Title: G protein subunit beta 4 (GNB4) in Bos taurus

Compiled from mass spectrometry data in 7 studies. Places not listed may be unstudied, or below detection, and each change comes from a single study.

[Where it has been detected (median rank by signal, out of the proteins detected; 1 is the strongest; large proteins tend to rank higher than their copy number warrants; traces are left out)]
* arcuate nucleus	no. 1500 of 4300 (1 study)
* cerebral cortex	no. 840 of 1200 (1 study)
* myoblasts	no. 1800 of 4800 (1 study)
* granulosa cells	no. 2100 of 4100 (1 study)
* kidney	no. 3600 of 5200 (1 study)

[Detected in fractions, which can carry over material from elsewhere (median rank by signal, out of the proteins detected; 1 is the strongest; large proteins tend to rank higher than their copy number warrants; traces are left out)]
* ovarian cortex, decellularized extracellular matrix	no. 430 of 1900 (1 study)
* ovarian medulla, decellularized extracellular matrix	no. 540 of 2200 (1 study)
* rod outer segments, membranes	no. 780 of 2900 (1 study)

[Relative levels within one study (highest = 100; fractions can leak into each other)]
* ovarian cortex decellularized extracellular matrix 100, ovarian medulla decellularized extracellular matrix 77, oviduct decellularized extracellular matrix 47, endometrium decellularized extracellular matrix 46

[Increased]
* primary bovine myoblast lines derived from skeletal muscle and expanded in culture | conventional differentiation medium vs undifferentiated myoblasts in myoblast medium | 1.7x (n=2)